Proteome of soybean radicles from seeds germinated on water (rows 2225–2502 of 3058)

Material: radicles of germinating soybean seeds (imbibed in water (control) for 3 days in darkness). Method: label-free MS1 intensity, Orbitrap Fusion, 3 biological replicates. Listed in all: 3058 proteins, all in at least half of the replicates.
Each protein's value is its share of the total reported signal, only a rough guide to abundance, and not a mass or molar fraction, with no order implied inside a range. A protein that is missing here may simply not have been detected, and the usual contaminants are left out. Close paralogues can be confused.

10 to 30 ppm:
- C6SXI8 (TRASH domain-containing protein)
- C6SZ37 (NADH dehydrogenase [ubiquinone] iron-sulfur protein 4, mitochondrial)
- C6SZT9 (glutathione transferase)
- C6T199 (Mitochondrial import inner membrane translocase subunit)
- C6T1I1 (inorganic diphosphatase)
- C6T433 (DNA/RNA-binding protein Alba-like domain-containing protein)
- C6T5D6 (NADH dehydrogenase [ubiquinone] 1 beta subcomplex subunit 9)
- C6T7E3 (Sigma 54 modulation/S30EA ribosomal protein C-terminal domain-containing protein)
- C6TAU2 (Ferritin)
- C6TAU5 (phosphoribosylformylglycinamidine cyclo-ligase)
- C6TBP5 (Cell division control protein 2 homolog)
- C6TBW8 (4-hydroxy-tetrahydrodipicolinate reductase)
- C6TDF7 (Large ribosomal subunit protein uL3c)
- C6TDP2 (Longin domain-containing protein)
- C6TFN8 (S1 motif domain-containing protein)
- C6TGB4 (Uncharacterized protein)
- C6TH44 (Prohibitin)
- C6THC6 (procollagen-proline 4-dioxygenase)
- C6THP0 (Inosine nucleosidase)
- C6THV8 (Mitochondrial glycoprotein)
- C6TL93 (TPR repeat-containing thioredoxin TDX)
- C6TMN0 (ATP-dependent Clp protease proteolytic subunit)
- C6TN54 (Uncharacterized protein)
- ChlI1a (Mg-protoporphyrin IX chelatase)
- CYP62 (Peptidyl-prolyl cis-trans isomerase)
- GASA36 (Snakin-1)
- GLYMA_01G008600 (SKI-interacting protein SKIP SNW domain-containing protein)
- GLYMA_01G010400 (RNA helicase)
- GLYMA_01G055500 (Uncharacterized protein)
- GLYMA_01G144800 (Peptidyl-prolyl cis-trans isomerase)
- GLYMA_02G284900 (60S ribosomal protein L18a)
- GLYMA_03G069600 (uracil phosphoribosyltransferase)
- GLYMA_04G017500 (Catalase)
- GLYMA_04G160100 (COBRA-like protein)
- GLYMA_04G256400 (MICOS complex subunit MIC10)
- GLYMA_05G043200 (RRM domain-containing protein)
- GLYMA_05G046900 (argininosuccinate synthase)
- GLYMA_05G245600 (EF-hand domain-containing protein)
- GLYMA_06G002900 (glutamate-1-semialdehyde 2,1-aminomutase)
- GLYMA_06G015900 (Glyceraldehyde-3-phosphate dehydrogenase)
- GLYMA_06G137100 (caffeate O-methyltransferase)
- GLYMA_07G198500 (Small ribosomal subunit protein uS5c)
- GLYMA_08G164100 (IMP dehydrogenase/GMP reductase domain-containing protein)
- GLYMA_08G349200 (Acyl-[acyl-carrier-protein] hydrolase)
- GLYMA_09G097700 (VAMP-like protein YKT61)
- GLYMA_10G090500 (Methyltransferase)
- GLYMA_10G191400 (RRM domain-containing protein)
- GLYMA_10G247500 (SMP domain-containing protein)
- GLYMA_11G093200 (Sulfite reductase [ferredoxin], chloroplastic)
- GLYMA_12G055500 (Leucine-rich repeat-containing N-terminal plant-type domain-containing protein)
- GLYMA_13G240100 (Stress-related protein)
- GLYMA_14G187700 (hydroxyacylglutathione hydrolase)
- GLYMA_14G223500 (Catalase)
- GLYMA_16G014100 (Pectinesterase)
- GLYMA_16G175200 (Glycosyltransferase)
- GLYMA_17G125700 (Chloroplast RNA binding protein)
- GLYMA_18G036300 (phosphoribosylformylglycinamidine synthase)
- GLYMA_19G258500 (Cytochrome b5 heme-binding domain-containing protein)
- GLYMA_20G000300 (Armadillo-like repeats domain-containing protein)
- GLYMA_20G054600 (ubiquitinyl hydrolase 1)
- GLYMA_20G117100 (glutamine--tRNA ligase)
- GLYMA_U025900 (protein-serine/threonine phosphatase)
- GSTU28 (Tau class glutathione S-transferase)
- GSTU41 (Glutathione S-transferase)
- HSP90A2 (Histidine kinase/HSP90-like ATPase domain-containing protein)
- IF7GT5 (Glycosyltransferase)
- IQD17 (DUF4005 domain-containing protein)
- KTI1 (Uncharacterized protein)
- LOC100170733 (alanine--glyoxylate transaminase)
- LOC100301880 (Peroxisomal biogenesis factor 11 family protein)
- LOC100301904 (Long-chain-fatty-acid--CoA ligase)
- LOC100305477 (V-type proton ATPase subunit G)
- LOC100305508 (Uncharacterized protein)
- LOC100305520 (Protein SPIRAL1-like 1)
- LOC100305619 (Uncharacterized protein)
- LOC100306502 (Uncharacterized protein)
- LOC100306654 (Glycine cleavage system H protein)
- LOC100499725 (Glycine-rich protein)
- LOC100499742 (60S ribosomal protein L31)
- LOC100499753 (Mitochondrial import receptor subunit TOM20)
- LOC100499860 (Uncharacterized protein)
- LOC100499908 (Uncharacterized protein)
- LOC100500301 (SCP2 domain-containing protein)
- LOC100500545 (UspA domain-containing protein)
- LOC100500591 (DEX1 C-terminal domain-containing protein)
- LOC100500606 (Signal recognition particle 9 kDa protein)
- LOC100500666 (SHSP domain-containing protein)
- LOC100527293 (Large ribosomal subunit protein uL15/eL18 domain-containing protein)
- LOC100527447 (Disease-resistance protein)
- LOC100527752 (Phosducin domain-containing protein)
- LOC100775624 (PII protein)
- LOC100775943 (Ubiquinone biosynthesis protein)
- LOC100776465 (Tetratricopeptide SHNi-TPR domain-containing protein)
- LOC100776765 (DUF642 domain-containing protein)
- LOC100776898 (AIG1-type G domain-containing protein)
- LOC100777051 (SH3 domain-containing protein)
- LOC100777200 (Threonine dehydratase)
- LOC100777703 (Glutaredoxin domain-containing protein)
- LOC100777755 (AAA+ ATPase domain-containing protein)
- LOC100778481 (Mitochondrial ATP synthase 6 kDa subunit)
- LOC100778665 (Intron-binding protein aquarius)
- LOC100778815 (Coatomer subunit delta)
- LOC100778879 (Polyadenylate-binding protein)
- LOC100779042 (Ubiquitin-like domain-containing protein)
- LOC100779277 (DUF642 domain-containing protein)
- LOC100779324 (PH domain-containing protein)
- LOC100779628 (AMP-dependent synthetase/ligase domain-containing protein)
- LOC100779987 (Ketose-bisphosphate aldolase class-II family protein)
- LOC100780020 (Importin subunit alpha)
- LOC100780187 (V-type proton ATPase subunit C)
- LOC100780325 (Uncharacterized protein)
- LOC100780407 (FAS1 domain-containing protein)
- LOC100780473 (NAD(+) diphosphatase)
- LOC100780958 (t-SNARE coiled-coil homology domain-containing protein)
- LOC100781026 (Uncharacterized protein)
- LOC100781098 (Phosphatase PP2A regulatory subunit A/Splicing factor 3B subunit 1-like HEAT repeat domain-containing protein)
- LOC100781227 (RRM domain-containing protein)
- LOC100781350 (serine--tRNA ligase)
- LOC100781584 (2-hydroxyacyl-CoA lyase)
- LOC100782004 (dihydrolipoyl dehydrogenase)
- LOC100782357 (Uncharacterized protein)
- LOC100782377 (Peptidase metallopeptidase domain-containing protein)
- LOC100782820 (Malate synthase)
- LOC100782831 (Nuclear pore protein)
- LOC100782862 (Ribosomal protein L1)
- LOC100782932 (ACT domain-containing protein ACR)
- LOC100783113 (C3H1-type domain-containing protein)
- LOC100783415 (CCR4-NOT transcription complex subunit 3)
- LOC100783612 (4-hydroxy-4-methyl-2-oxoglutarate aldolase)
- LOC100784022 (Protein SGT1 homolog)
- LOC100784072 (Alpha-galactosidase)
- LOC100784152 (Peroxisomal membrane protein PEX14)
- LOC100784244 (MI domain-containing protein)
- LOC100784293 (histidinol-phosphate transaminase)
- LOC100784412 (Tr-type G domain-containing protein)
- LOC100784739 (RNA helicase)
- LOC100785421 (Mitochondrial import inner membrane translocase subunit)
- LOC100785537 (Nitronate monooxygenase domain-containing protein)
- LOC100785880 (Clustered mitochondria protein homolog)
- LOC100785901 (Calnexin homolog)
- LOC100785990 (ADP/ATP translocase)
- LOC100786016 (La protein 1)
- LOC100786089 (Serine aminopeptidase S33 domain-containing protein)
- LOC100786137 (Uridine kinase)
- LOC100786653 (UDP-glucuronate 4-epimerase)
- LOC100786658 (Xanthoxin dehydrogenase)
- LOC100786727 (Uncharacterized protein)
- LOC100786786 (Pectinesterase)
- LOC100787034 (PCI domain-containing protein)
- LOC100787165 (Cysteine proteinase)
- LOC100787265 (Actin)
- LOC100787805 (H(+)-exporting diphosphatase)
- LOC100788585 (Threonine synthase)
- LOC100788688 (Fibrillarin)
- LOC100788693 (Transmembrane 9 superfamily member)
- LOC100789210 (carotenoid 9,10-dioxygenase)
- LOC100789772 (O-fucosyltransferase family protein)
- LOC100790270 (Mitochondrial outer membrane protein porin 6)
- LOC100790355 (TFIIB-type domain-containing protein)
- LOC100790464 (RNA helicase)
- LOC100790892 (U1 small nuclear ribonucleoprotein C)
- LOC100791302 (DNA helicase)
- LOC100791527 (Protein transport protein SEC23)
- LOC100791628 (Germin-like protein)
- LOC100791847 (Vesicle-fusing ATPase)
- LOC100791934 (Calcium-transporting ATPase)
- LOC100792607 (Uncharacterized protein)
- LOC100792879 (UDP-glucuronate decarboxylase)
- LOC100793673 (Inositol hexakisphosphate and diphosphoinositol-pentakisphosphate kinase)
- LOC100793888 (RNA-binding protein Luc7-like 2)
- LOC100793908 (Enoyl reductase (ER) domain-containing protein)
- LOC100793930 (AP-2 complex subunit alpha)
- LOC100794304 (SUMO-activating enzyme subunit)
- LOC100794470 (Nucleolar protein 56)
- LOC100794728 (Oleosin)
- LOC100794766 (GrpE protein homolog)
- LOC100795004 (ABC-type xenobiotic transporter)
- LOC100795313 (Protein transport protein Sec61 subunit beta)
- LOC100795339 (WPP domain-containing protein)
- LOC100795939 (GRIP domain-containing protein)
- LOC100796190 (Phospholipase/carboxylesterase/thioesterase domain-containing protein)
- LOC100796371 (Tubulin alpha chain)
- LOC100796552 (glucan endo-1,3-beta-D-glucosidase)
- LOC100796699 (Uncharacterized protein)
- LOC100797267 (Importin subunit alpha)
- LOC100797950 (Protein-lysine N-methyltransferase GLYMA_18G292800)
- LOC100798144 (Peroxidase)
- LOC100798372 (Translocon Sec61/SecY plug domain-containing protein)
- LOC100798528 (Mitochondrial import receptor subunit TOM7-1)
- LOC100798700 (Uncharacterized protein)
- LOC100798822 (RCK N-terminal domain-containing protein)
- LOC100799653 (NAD(P)-binding domain-containing protein)
- LOC100800121 (Pantothenate kinase 2)
- LOC100800668 (Alcohol dehydrogenase 1)
- LOC100800731 (Pentacotripeptide-repeat region of PRORP domain-containing protein)
- LOC100801229 (Pinin/SDK/MemA protein domain-containing protein)
- LOC100801250 (Glutamate dehydrogenase)
- LOC100801352 (Cell division cycle 5-like protein)
- LOC100801418 (Ribokinase)
- LOC100801803 (Cleavage and polyadenylation specificity factor 160 kDa subunit)
- LOC100802032 (Ferredoxin--NADP reductase, chloroplastic)
- LOC100802084 (Transmembrane 9 superfamily member)
- LOC100803114 (Peroxidase)
- LOC100803376 (TOG domain-containing protein)
- LOC100803385 (Nucleoporin NSP1-like C-terminal domain-containing protein)
- LOC100803503 (Peroxidase)
- LOC100803600 (acylaminoacyl-peptidase)
- LOC100803728 (V-type proton ATPase subunit C)
- LOC100803925 (phosphopyruvate hydratase)
- LOC100804017 (alanine--glyoxylate transaminase)
- LOC100804545 (Inosine nucleosidase)
- LOC100804713 (Scaffold protein Nfu/NifU N-terminal domain-containing protein)
- LOC100804807 (ABC-type xenobiotic transporter)
- LOC100805255 (T-complex protein 1 subunit alpha)
- LOC100805441 (SH3 domain-containing protein)
- LOC100806085 (Electron transfer flavoprotein subunit beta)
- LOC100806226 (ABC transporter domain-containing protein)
- LOC100806417 (ER membrane protein complex subunit 4)
- LOC100806720 (Cullin-associated NEDD8-dissociated protein 1)
- LOC100806848 (Dolichyl-diphosphooligosaccharide--protein glycosyltransferase 48 kDa subunit)
- LOC100807276 (Phosphoribosyl-AMP cyclohydrolase domain-containing protein)
- LOC100807452 (Cytochrome b5 heme-binding domain-containing protein)
- LOC100807623 (Electron transfer flavoprotein-ubiquinone oxidoreductase)
- LOC100807771 (type I protein arginine methyltransferase)
- LOC100807875 (Long-chain-fatty-acid--CoA ligase)
- LOC100807919 (YTH domain-containing family protein)
- LOC100808698 (Survival protein SurE-like phosphatase/nucleotidase domain-containing protein)
- LOC100809322 (Large ribosomal subunit protein uL1c)
- LOC100809343 (Large ribosomal subunit protein uL6 N-terminal domain-containing protein)
- LOC100809447 (RRM domain-containing protein)
- LOC100809646 (phosphopyruvate hydratase)
- LOC100809877 (Mitochondrial proton/calcium exchanger protein)
- LOC100810467 (PB1 domain-containing protein)
- LOC100810927 (Lon protease homolog, mitochondrial)
- LOC100811024 (Reticulon-like protein)
- LOC100811056 (RRM domain-containing protein)
- LOC100811217 (Uncharacterized protein)
- LOC100811263 (Eukaryotic translation initiation factor 3 subunit M)
- LOC100811750 (Agmatine deiminase)
- LOC100812632 (Peptidylprolyl isomerase)
- LOC100812843 (non-specific serine/threonine protein kinase)
- LOC100812952 (Serine hydroxymethyltransferase)
- LOC100813121 (SAM domain-containing protein)
- LOC100813160 (3-hydroxyisobutyryl-CoA hydrolase)
- LOC100813474 (Clathrin light chain)
- LOC100813736 (RRM domain-containing protein)
- LOC100814193 (phosphoserine phosphatase)
- LOC100815076 (Arf-GAP domain-containing protein)
- LOC100815107 (Importin N-terminal domain-containing protein)
- LOC100815452 (RRM domain-containing protein)
- LOC100815484 (Succinate--CoA ligase)
- LOC100815931 (glutamate synthase (NADH))
- LOC100816256 (Pectate lyase)
- LOC100816271 (Uncharacterized protein)
- LOC100816387 (Fiber protein Fb15)
- LOC100816430 (ribose-phosphate diphosphokinase)
- LOC100816455 (RNA helicase)
- LOC100816810 (6-phosphogluconate dehydrogenase NADP-binding domain-containing protein)
- LOC100817294 (Uncharacterized protein)
- LOC100817651 (Proliferating cell nuclear antigen)
- LOC100818443 (phosphomevalonate kinase)
- LOC100818878 (Tubulin beta chain)
- LOC100818955 (Protein kinase domain-containing protein)
- LOC100819759 (Glycine-rich protein)
- LOC100819842 (Protein RCC2 homolog)
- LOC100820008 (ATP-dependent Clp protease proteolytic subunit)
- LOC100820014 (Uncharacterized protein)
- LOC100820094 (Uncharacterized protein)
- maf1 (MFP1 attachment factor 1)
- MAT1 (Maturation protein)
- MMT2 (Methionine S-methyltransferase)
- PM28 (Seed maturation protein PM28)
- Prx2b (Peroxidase)
- Q39834 (Clathrin heavy chain)
- SEOa (Sieve element occlusion a)
- SG-4 (Glycosyltransferase)
- SLE3 (Protein SLE3)
- SMT2-1 (Methyltransferase)